# Plasmodium falciparum PF3D7_0415900 (Ribosomal protein L15)

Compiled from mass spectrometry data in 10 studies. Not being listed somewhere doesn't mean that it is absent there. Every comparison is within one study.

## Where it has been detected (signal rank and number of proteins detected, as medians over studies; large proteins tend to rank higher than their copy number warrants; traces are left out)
* asexual blood stage (Plasmodium falciparum with Homo sapiens) | no. 170 of 5900 (1 study)
* gametocytes | no. 210 of 4300 (1 study)
* cultured cells | no. 190 of 3500 (3 studies, 66 to 230)
* stage V gametocytes | no. 260 of 2300 (1 study)
* cultured cells (Plasmodium falciparum with Homo sapiens) | no. 340 of 2500 (1 study)

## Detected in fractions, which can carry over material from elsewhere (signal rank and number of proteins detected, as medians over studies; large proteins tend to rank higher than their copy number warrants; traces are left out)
* gametocytes, 35-45% sucrose fraction | no. 500 of 1700 (1 study)

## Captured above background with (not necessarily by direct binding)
* GFP-trap pull-downs from nuclear extract of mixed-stage asexual Plasmodium falciparum 3D7 parasites; PF3D7_1451200-GFP pull-down vs control beads: 2.3× (n=4)
* streptavidin pull-downs from Plasmodium falciparum PfPhIL1-BirA-GFP blood-stage parasites vs streptavidin pull-downs from Plasmodium falciparum 3D7 blood-stage parasites; PhIL1-BirA-GFP with biotin vs wild-type 3D7 with biotin: 2.6× (n=2)
* streptavidin pull-downs from Plasmodium falciparum PfPhIL1-BirA-GFP blood-stage parasites, biotinylated peptide eluate vs streptavidin pull-downs from Plasmodium falciparum 3D7 blood-stage parasites, biotinylated peptide eluate; PhIL1-BirA-GFP with biotin vs wild-type 3D7 with biotin: 2.8× (n=2)
* anti-HA immunoprecipitates from Plasmodium falciparum DiCre clone II3 parasites in human erythrocytes at 16 h post-invasion; PfAP2-P-3HA pull-down vs control pull-down: 2.2× (n=3)